MSTO1 – Protein misato homolog 1 in Macaca fascicularis

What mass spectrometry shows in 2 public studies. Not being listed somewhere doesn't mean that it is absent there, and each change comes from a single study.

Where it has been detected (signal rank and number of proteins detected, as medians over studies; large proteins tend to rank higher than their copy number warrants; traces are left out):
- sperm: #980 of 1500 (1 study)
- cerebral cortex: #2800 of 5300 (1 study)
- spinal cord: #3300 of 5200 (1 study)